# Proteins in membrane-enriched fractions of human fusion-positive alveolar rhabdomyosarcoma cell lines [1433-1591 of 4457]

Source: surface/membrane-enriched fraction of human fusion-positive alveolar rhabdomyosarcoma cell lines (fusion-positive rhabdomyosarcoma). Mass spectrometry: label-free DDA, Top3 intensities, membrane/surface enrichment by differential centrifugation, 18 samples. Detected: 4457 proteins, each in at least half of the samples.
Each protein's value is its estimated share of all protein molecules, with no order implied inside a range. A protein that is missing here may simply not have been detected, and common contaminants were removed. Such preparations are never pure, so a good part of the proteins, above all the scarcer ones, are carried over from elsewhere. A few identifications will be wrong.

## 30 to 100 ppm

| gene name | name | known location |
| --- | --- | --- |
| ABCB10 | ATP-binding cassette sub-family B member 10, mitochondrial | mitochondrion |
| ACTN1 | Alpha-actinin-1 | cytoplasm and cytoskeleton |
| ACTR1B | Beta-centractin | cytoplasm and cytoskeleton |
| ADAM17 | Disintegrin and metalloproteinase domain-containing protein 17 | cell membrane |
| AGPAT5 | 1-acyl-sn-glycerol-3-phosphate acyltransferase epsilon | endoplasmic reticulum and nucleus |
| AIP | AH receptor-interacting protein | cytoplasm |
| ALDH1B1 | Aldehyde dehydrogenase X, mitochondrial | mitochondrion |
| ALG2 | Alpha-1,3/1,6-mannosyltransferase ALG2 | endoplasmic reticulum |
| AP1G1 | AP-1 complex subunit gamma-1 | Golgi and cytoplasmic vesicle |
| AP3S1 | AP-3 complex subunit sigma-1 | Golgi and cytoplasmic vesicle membrane |
| APPL1 | DCC-interacting protein 13-alpha | early endosome membrane and nucleus |
| ARL15 | ADP-ribosylation factor-like protein 15 |  |
| ARMCX1 | Armadillo repeat-containing X-linked protein 1 | mitochondrion |
| ASPH | Aspartyl/asparaginyl beta-hydroxylase | endoplasmic reticulum and sarcoplasmic reticulum membrane |
| ATP11C | Phospholipid-transporting ATPase IG | cell membrane and endoplasmic reticulum |
| ATXN2 | Ataxin-2 | cytoplasm |
| BYSL | Bystin | cytoplasm and nucleus |
| BZW2 | eIF5-mimic protein 1 | cytoplasm |
| CANT1 | Soluble calcium-activated nucleotidase 1 | endoplasmic reticulum and Golgi |
| CAPNS1 | Calpain small subunit 1 | cytoplasm and cell membrane |
| CCDC134 | Coiled-coil domain-containing protein 134 | endoplasmic reticulum and secreted |
| CDC40 | Pre-mRNA-processing factor 17 | nucleus |
| CDH13 | Cadherin-13 | cell membrane and cytoplasm |
| CLASP1 | CLIP-associating protein 1 | cytoplasm and cytoskeleton |
| COA3 | Cytochrome c oxidase assembly factor 3 homolog, mitochondrial | mitochondrion |
| CPSF4 | Cleavage and polyadenylation specificity factor subunit 4 | nucleus |
| CSTF2T | Cleavage stimulation factor subunit 2 tau variant | nucleus |
| DCP1A | mRNA-decapping enzyme 1A | cytoplasm and p-body |
| DCTN3 | Dynactin subunit 3 | cytoplasm and cytoskeleton |
| DDR2 | Discoidin domain-containing receptor 2 | cell membrane |
| DDX50 | ATP-dependent RNA helicase DDX50 | nucleus and nucleolus |
| DDX56 | Probable ATP-dependent RNA helicase DDX56 | nucleus and nucleolus |
| DHODH | Dihydroorotate dehydrogenase (quinone), mitochondrial | mitochondrion |
| DHX8 | ATP-dependent RNA helicase DHX8 | nucleus |
| DIMT1 | Dimethyladenosine transferase | nucleus and nucleoplasm |
| DIPK2A | Divergent protein kinase domain 2A | cytoplasmic vesicle and copi-coated vesicle |
| DYNC1LI1 | Cytoplasmic dynein 1 light intermediate chain 1 | cytoplasm and chromosome |
| EIF2AK2 | Interferon-induced, double-stranded RNA-activated protein kinase | cytoplasm and nucleus |
| EIF4E | Eukaryotic translation initiation factor 4E | cytoplasm and p-body |
| EPHX1 | Epoxide hydrolase 1 | microsome membrane and endoplasmic reticulum |
| EXOSC8 | Exosome complex component RRP43 | cytoplasm and nucleus |
| FAM20B | Glycosaminoglycan xylosylkinase | Golgi |
| FAM98A | Protein FAM98A |  |
| FAM98B | Protein FAM98B | nucleus and cytoplasm |
| FGFR4 | Fibroblast growth factor receptor 4 | cell membrane and endosome |
| FKBP4 | Peptidyl-prolyl cis-trans isomerase FKBP4 | cytoplasm and cytosol |
| GNAQ | Guanine nucleotide-binding protein G(q) subunit alpha | cell membrane and Golgi |
| GRWD1 | Glutamate-rich WD repeat-containing protein 1 | nucleus and nucleolus |
| GSK3B | Glycogen synthase kinase-3 beta | cytoplasm and nucleus |
| H2AC21 | Histone H2A type 2-B | nucleus and chromosome |
| HDAC1 | Histone deacetylase 1 | nucleus |
| HMOX1 | Heme oxygenase 1 | endoplasmic reticulum |
| INA | Alpha-internexin |  |
| ITGA1 | Integrin alpha-1 | membrane |
| ITGA4 | Integrin alpha-4 | membrane |
| JAGN1 | Protein jagunal homolog 1 | endoplasmic reticulum |
| KCMF1 | E3 ubiquitin-protein ligase KCMF1 | cytoplasm and late endosome |
| KRAS | GTPase KRas | cell membrane and endomembrane system |
| LDAH | Lipid droplet-associated hydrolase | lipid droplet and endoplasmic reticulum |
| LDHA | L-lactate dehydrogenase A chain | cytoplasm |
| MAP1A | Microtubule-associated protein 1A | cytoplasm and cytoskeleton |
| MFN2 | Mitofusin-2 | mitochondrion |
| MLF2 | Myeloid leukemia factor 2 | cytoplasm and nucleus |
| MRPL47 | Large ribosomal subunit protein uL29m | mitochondrion |
| MRPS23 | Small ribosomal subunit protein mS23 | mitochondrion |
| NDUFA4 | Cytochrome c oxidase subunit NDUFA4 | mitochondrion |
| NDUFB5 | NADH dehydrogenase [ubiquinone] 1 beta subcomplex subunit 5, mitochondrial | mitochondrion |
| NDUFB8 | NADH dehydrogenase [ubiquinone] 1 beta subcomplex subunit 8, mitochondrial | mitochondrion |
| NEK9 | Serine/threonine-protein kinase Nek9 | cytoplasm and nucleus |
| NHP2 | H/ACA ribonucleoprotein complex subunit 2 | nucleus and nucleolus |
| NMT1 | Glycylpeptide N-tetradecanoyltransferase 1 | cytoplasm and cytosol |
| NOB1 | RNA-binding protein NOB1 | nucleus |
| NOC3L | Nucleolar complex protein 3 homolog | nucleus and nucleolus |
| NOL8 | Nucleolar protein 8 | nucleus and nucleolus |
| NUCB2 | Nucleobindin-2 | Golgi and membrane |
| NUP62 | Nuclear pore glycoprotein p62 | nucleus and nuclear pore complex |
| NXF1 | Nuclear RNA export factor 1 | nucleus and nucleoplasm |
| ORMDL1 | ORM1-like protein 1 | endoplasmic reticulum |
| OSBPL3 | Oxysterol-binding protein-related protein 3 | endoplasmic reticulum and cytoplasm |
| P4HA1 | Prolyl 4-hydroxylase subunit alpha-1 | endoplasmic reticulum |
| PARVA | Alpha-parvin | cell junction and focal adhesion |
| PDS5A | Sister chromatid cohesion protein PDS5 homolog A | nucleus |
| PEF1 | Peflin | cytoplasm and endoplasmic reticulum |
| PEG3 | Paternally-expressed gene 3 protein | nucleus and cytoplasm |
| PIK3C2A | Phosphatidylinositol 4-phosphate 3-kinase C2 domain-containing subunit alpha | cell membrane and cytoplasmic vesicle |
| PPAN | Suppressor of SWI4 1 homolog | nucleus and nucleolus |
| PPIG | Peptidyl-prolyl cis-trans isomerase G | nucleus |
| PPIL4 | Peptidyl-prolyl cis-trans isomerase-like 4 | nucleus |
| PPP1CA | Serine/threonine-protein phosphatase PP1-alpha catalytic subunit | cytoplasm and nucleus |
| PPP1R12A | Protein phosphatase 1 regulatory subunit 12A | cytoplasm and cytoskeleton |
| PPP2CA | Serine/threonine-protein phosphatase 2A catalytic subunit alpha isoform | cytoplasm and nucleus |
| PPP2R5D | Serine/threonine-protein phosphatase 2A 56 kDa regulatory subunit delta isoform | cytoplasm and nucleus |
| PRKACA | cAMP-dependent protein kinase catalytic subunit alpha | cytoplasm and cell membrane |
| PRNP | Major prion protein | cell membrane and Golgi |
| PSEN1 | Presenilin-1 | endoplasmic reticulum and Golgi |
| PSMA2 | Proteasome subunit alpha type-2 | cytoplasm and nucleus |
| PSMA7 | Proteasome subunit alpha type-7 | cytoplasm and nucleus |
| PSMB5 | Proteasome subunit beta type-5 | cytoplasm and nucleus |
| PSMD12 | 26S proteasome non-ATPase regulatory subunit 12 |  |
| PSMD4 | 26S proteasome non-ATPase regulatory subunit 4 |  |
| PTDSS2 | Phosphatidylserine synthase 2 | endoplasmic reticulum |
| PTPN23 | Tyrosine-protein phosphatase non-receptor type 23 | nucleus and cytoplasm |
| PTPRD | Receptor-type tyrosine-protein phosphatase delta | membrane |
| PURA | Transcriptional activator protein Pur-alpha | nucleus |
| RAB8B | Ras-related protein Rab-8B | cell membrane and cytoplasmic vesicle |
| RBM38 | RNA-binding protein 38 | cytoplasm and cytosol |
| RBM8A | RNA-binding protein 8A | nucleus and cytoplasm |
| RDH14 | Retinol dehydrogenase 14 |  |
| RECQL | ATP-dependent DNA helicase Q1 | nucleus |
| RETSAT | All-trans-retinol 13,14-reductase | endoplasmic reticulum |
| RFC3 | Replication factor C subunit 3 | nucleus |
| RHOB | Rho-related GTP-binding protein RhoB | late endosome membrane and cell membrane |
| RHOC | Rho-related GTP-binding protein RhoC | cell membrane and cleavage furrow |
| RPA2 | Replication protein A 32 kDa subunit | nucleus and pml body |
| RPL36AL/RPL36A | Ribosomal protein eL42-like | cytoplasm |
| RRP9 | U3 small nucleolar RNA-interacting protein 2 | nucleus and nucleolus |
| SERINC1 | Serine incorporator 1 | endoplasmic reticulum |
| SIRT2 | NAD-dependent protein deacetylase sirtuin-2 | nucleus and cytoplasm |
| SLC25A4 | ADP/ATP translocase 1 | mitochondrion and membrane |
| SLC38A10 | Solute carrier family 38 member 10 | membrane |
| SLC44A2 | Choline transporter-like protein 2 | cell membrane and mitochondrion |
| SLC4A2 | Anion exchange protein 2 | apical cell membrane and basolateral cell membrane |
| SMARCA4 | SWI/SNF-related matrix-associated actin-dependent regulator of chromatin subfamily A member 4 | nucleus |
| SMARCD3 | SWI/SNF-related matrix-associated actin-dependent regulator of chromatin subfamily D member 3 | nucleus |
| SNTB1 | Beta-1-syntrophin | cell membrane and sarcolemma |
| SNX2 | Sorting nexin-2 | early endosome membrane and cell projection |
| SOAT1 | Sterol O-acyltransferase 1 | endoplasmic reticulum |
| SRPK2 | SRSF protein kinase 2 | cytoplasm and nucleus |
| SRRM1 | Serine/arginine repetitive matrix protein 1 | nucleus |
| SRSF10 | Serine/arginine-rich splicing factor 10 | nucleus and cytoplasm |
| STAT3 | Signal transducer and activator of transcription 3 | cytoplasm and nucleus |
| STBD1 | Starch-binding domain-containing protein 1 | preautophagosomal structure membrane and endoplasmic reticulum |
| TBC1D10B | TBC1 domain family member 10B | cytoplasm and cell membrane |
| TCERG1 | Transcription elongation regulator 1 | nucleus |
| THOC1 | THO complex subunit 1 | nucleus and nucleoplasm |
| THOC6 | THO complex subunit 6 | nucleus |
| TMEM115 | Transmembrane protein 115 | Golgi |
| TMEM237 | Transmembrane protein 237 | membrane and cell projection |
| TOM1 | Target of Myb1 membrane trafficking protein | cytoplasm and endosome membrane |
| TOP1 | DNA topoisomerase 1 | nucleus and nucleolus |
| TOR1A | Torsin-1A | endoplasmic reticulum and nucleus |
| TPM3 | Tropomyosin alpha-3 chain | cytoplasm and cytoskeleton |
| TRIM32 | E3 ubiquitin-protein ligase TRIM32 | cytoplasm and mitochondrion |
| TRIP13 | Pachytene checkpoint protein 2 homolog |  |
| TSC2 | Tuberin | lysosome and cytoplasm |
| TXNDC9 | Thioredoxin domain-containing protein 9 | cytoplasm and nucleus |
| UBE2N | Ubiquitin-conjugating enzyme E2 N | nucleus and cytoplasm |
| UFSP2 | Ufm1-specific protease 2 | endoplasmic reticulum and cytoplasm |
| UGGT1 | UDP-glucose:glycoprotein glucosyltransferase 1 | endoplasmic reticulum |
| UNC50 | Protein unc-50 homolog | nucleus and Golgi |
| VCL | Vinculin | cell membrane and cell junction |
| WARS1 | Tryptophan--tRNA ligase, cytoplasmic | cytoplasm |
| WASHC2A | WASH complex subunit 2A | early endosome membrane and cell membrane |
| WDR70 | WD repeat-containing protein 70 |  |
| WDR82 | WD repeat-containing protein 82 | nucleus and chromosome |
| WFS1 | Wolframin | endoplasmic reticulum and cytoplasmic vesicle |
| WTAP | Pre-mRNA-splicing regulator WTAP | nucleus and nucleoplasm |
| YKT6 | Synaptobrevin homolog YKT6 | cytoplasm and cytosol |
| YLPM1 | YLP motif-containing protein 1 | nucleus |